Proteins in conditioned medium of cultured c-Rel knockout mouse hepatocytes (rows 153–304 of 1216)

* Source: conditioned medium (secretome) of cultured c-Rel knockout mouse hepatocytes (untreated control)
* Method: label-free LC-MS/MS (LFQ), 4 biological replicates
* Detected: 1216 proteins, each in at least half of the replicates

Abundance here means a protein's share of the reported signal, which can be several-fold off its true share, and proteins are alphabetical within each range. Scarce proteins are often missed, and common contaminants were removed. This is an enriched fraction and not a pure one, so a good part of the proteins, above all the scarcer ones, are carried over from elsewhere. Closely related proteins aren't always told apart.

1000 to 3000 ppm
Symbol	Accession	Protein
Adk	P55264	Adenosine kinase
Aox3	G3X982	Aldehyde oxidase 3
Blvrb	Q923D2	Flavin reductase (NADPH)
Cndp2	Q9D1A2	Cytosolic non-specific dipeptidase
Eif5a	P63242	Eukaryotic translation initiation factor 5A-1
Gsta4	P24472	Glutathione S-transferase A4
Gsto1	O09131	Glutathione S-transferase omega-1
Gstz1	Q9WVL0	Maleylacetoacetate isomerase
Haao	Q78JT3	3-hydroxyanthranilate 3,4-dioxygenase
Hdgf	P51859	Hepatoma-derived growth factor
Hmgb1	P63158	High mobility group protein B1
Hnrnpa3	Q8BG05	Heterogeneous nuclear ribonucleoprotein A3
Lgals3	P16110	Galectin-3
Mup17	B5X0G2	Major urinary protein 17
Mvp	Q9EQK5	Major vault protein
Pa2g4	P50580	Proliferation-associated protein 2G4
Park7	Q99LX0	Parkinson disease protein 7 homolog
Pbld1	Q9DCG6	Phenazine biosynthesis-like domain-containing protein 1
Pnp	P23492	Purine nucleoside phosphorylase
Prdx5	P99029	Peroxiredoxin-5, mitochondrial
Psmb1	O09061	Proteasome subunit beta type-1
Rnh1	Q91VI7	Ribonuclease inhibitor
Rpl3	P27659	Large ribosomal subunit protein uL3
Rpl4	Q9D8E6	Large ribosomal subunit protein uL4
Rpl5	P47962	Large ribosomal subunit protein uL18
Rpl6	P47911	Large ribosomal subunit protein eL6
Rpl7	P14148	Large ribosomal subunit protein uL30
Serpinb6	Q60854	Serpin B6
Set	Q9EQU5	Protein SET
Sod2	P09671	Superoxide dismutase [Mn], mitochondrial
Tgm2	P21981	Protein-glutamine gamma-glutamyltransferase 2
Thbs1	P35441	Thrombospondin-1
Vcl	Q64727	Vinculin
Ybx1	P62960	Y-box-binding protein 1

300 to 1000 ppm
Symbol	Protein id	Name
Abhd14b	Q8VCR7	Putative protein-lysine deacylase ABHD14B
Acadl	P51174	Long-chain specific acyl-CoA dehydrogenase, mitochondrial
Acat1	Q8QZT1	Acetyl-CoA acetyltransferase, mitochondrial
Acly	Q91V92	ATP-citrate synthase
Aco2	Q99KI0	Aconitate hydratase, mitochondrial
Actr3	Q99JY9	Actin-related protein 3
Akr1c13	Q8VC28	Aldo-keto reductase family 1 member C13
Aldh2	P47738	Aldehyde dehydrogenase, mitochondrial
Aldh8a1	Q8BH00	2-aminomuconic semialdehyde dehydrogenase
Amdhd1	Q9DBA8	Probable imidazolonepropionase
Anp32a	O35381	Acidic leucine-rich nuclear phosphoprotein 32 family member A
Anxa6	P14824	Annexin A6
Apex1	P28352	DNA repair nuclease/redox regulator APEX1
Atic	Q9CWJ9	Bifunctional purine biosynthesis protein ATIC
Atox1	O08997	Copper transport protein ATOX1
Atp5f1b	P56480	ATP synthase F(1) complex catalytic subunit beta, mitochondrial
C1s1	Q8CG14	Complement C1s-1 subcomponent
C3	P01027	Complement C3
Calm3/Calm2/Calm1	P0DP28	Calmodulin-3
Cap1	P40124	Adenylyl cyclase-associated protein 1
Cbr1	P48758	Carbonyl reductase [NADPH] 1
Cct2	P80314	T-complex protein 1 subunit beta
Cct5	P80316	T-complex protein 1 subunit epsilon
Cct6a	P80317	T-complex protein 1 subunit zeta
Cct8	P42932	T-complex protein 1 subunit theta
Ces1d	Q8VCT4	Carboxylesterase 1D
Ces1f	Q91WU0	Carboxylesterase 1F
Clic4	Q9QYB1	Chloride intracellular channel protein 4
Cmpk1	Q9DBP5	UMP-CMP kinase
Cnbp	P53996	CCHC-type zinc finger nucleic acid binding protein
Cnn3	Q9DAW9	Calponin-3
Ctsd	P18242	Cathepsin D
Ctsl	P06797	Procathepsin L
Ctsz	Q9WUU7	Cathepsin Z
Ddah1	Q9CWS0	N(G),N(G)-dimethylarginine dimethylaminohydrolase 1
Ddb1	Q3U1J4	DNA damage-binding protein 1
Ddx39b	Q9Z1N5	Spliceosome RNA helicase Ddx39b
Dld	O08749	Dihydrolipoyl dehydrogenase, mitochondrial
Dpp3	Q99KK7	Dipeptidyl peptidase 3
Dstn	Q9R0P5	Destrin
Eef1g	Q9D8N0	Elongation factor 1-gamma
Eif3b	Q8JZQ9	Eukaryotic translation initiation factor 3 subunit B
Eif6	O55135	Eukaryotic translation initiation factor 6
Fh	P97807	Fumarate hydratase, mitochondrial
Gbe1	Q9D6Y9	1,4-alpha-glucan-branching enzyme
Gpd1	P13707	Glycerol-3-phosphate dehydrogenase [NAD(+)], cytoplasmic
Grhpr	Q91Z53	Glyoxylate reductase/hydroxypyruvate reductase
Gss	P51855	Glutathione synthetase
Gstm2	P15626	Glutathione S-transferase Mu 2
Hadh	Q61425	Hydroxyacyl-coenzyme A dehydrogenase, mitochondrial
Hagh	Q99KB8	Hydroxyacylglutathione hydrolase, mitochondrial
Hal	P35492	Histidine ammonia-lyase
Hint1	P70349	Adenosine 5'-monophosphoramidase HINT1
Hmgcs2	P54869	Hydroxymethylglutaryl-CoA synthase, mitochondrial
Hpd	P49429	4-hydroxyphenylpyruvate dioxygenase
Hprt1	P00493	Hypoxanthine-guanine phosphoribosyltransferase
Hspb1	P14602	Heat shock protein beta-1
Hspe1	Q64433	10 kDa heat shock protein, mitochondrial
Khk	P97328	Ketohexokinase
Kpnb1	P70168	Importin subunit beta-1
Lmna	P48678	Prelamin-A/C
Mif	P34884	Macrophage migration inhibitory factor
Mup3	P04939	Major urinary protein 3
Nid1	P10493	Nidogen-1
Nit2	Q9JHW2	Omega-amidase NIT2
Nme1	P15532	Nucleoside diphosphate kinase A
Npm1	Q61937	Nucleophosmin
Nqo2	Q9JI75	Ribosyldihydronicotinamide dehydrogenase [quinone]
Pabpc1	P29341	Polyadenylate-binding protein 1
Pc	Q05920	Pyruvate carboxylase, mitochondrial
Pebp1	P70296	Phosphatidylethanolamine-binding protein 1
Pklr	P53657	Pyruvate kinase PKLR
Ppib	P24369	Peptidyl-prolyl cis-trans isomerase B
Prdx2	Q61171	Peroxiredoxin-2
Prdx3	P20108	Thioredoxin-dependent peroxide reductase, mitochondrial
Psma2	P49722	Proteasome subunit alpha type-2
Psma3	O70435	Proteasome subunit alpha type-3
Psma4	Q9R1P0	Proteasome subunit alpha type-4
Psmb2	Q9R1P3	Proteasome subunit beta type-2
Psmb3	Q9R1P1	Proteasome subunit beta type-3
Psmb4	P99026	Proteasome subunit beta type-4
Psmb5	O55234	Proteasome subunit beta type-5
Psmb6	Q60692	Proteasome subunit beta type-6
Ptges3	Q9R0Q7	Prostaglandin E synthase 3
Q91V76	Q91V76	Ester hydrolase C11orf54 homolog
Qdpr	Q8BVI4	Dihydropteridine reductase
Qprt	Q91X91	Nicotinate-nucleotide pyrophosphorylase [carboxylating]
Rbm3	O89086	RNA-binding protein 3
Rdx	P26043	Radixin
Rpl10a	P53026	Large ribosomal subunit protein uL1
Rpl12	P35979	Large ribosomal subunit protein uL11
Rpl30	P62889	Large ribosomal subunit protein eL30
Rpl7a	P12970	Large ribosomal subunit protein eL8
Rpl8	P62918	Large ribosomal subunit protein uL2
Rplp0	P14869	Large ribosomal subunit protein uL10
Rps11	P62281	Small ribosomal subunit protein uS17
Rps16	P14131	Small ribosomal subunit protein uS9
Rps18	P62270	Small ribosomal subunit protein uS13
Rps2	P25444	Small ribosomal subunit protein uS5
Rps3a	P97351	Small ribosomal subunit protein eS1
Rps4x	P62702	Small ribosomal subunit protein eS4
Rps6	P62754	Small ribosomal subunit protein eS6
Rps8	P62242	Small ribosomal subunit protein eS8
Rps9	Q6ZWN5	Small ribosomal subunit protein uS4
S100a11	P50543	Protein S100-A11
Shmt1	P50431	Serine hydroxymethyltransferase, cytosolic
Snd1	Q78PY7	Staphylococcal nuclease domain-containing protein 1
Sptan1	P16546	Spectrin alpha chain, non-erythrocytic 1
Srsf1	Q6PDM2	Serine/arginine-rich splicing factor 1
Tars1	Q9D0R2	Threonine--tRNA ligase 1, cytoplasmic
Tcp1	P11983	T-complex protein 1 subunit alpha
Tln1	P26039	Talin-1
Tpm1	P58771	Tropomyosin alpha-1 chain
Tpm4	Q6IRU2	Tropomyosin alpha-4 chain
Tubb2a	Q7TMM9	Tubulin beta-2A chain
Txnl1	Q8CDN6	Thioredoxin-like protein 1
Ywhab	Q9CQV8	14-3-3 protein beta/alpha
Ywhah	P68510	14-3-3 protein eta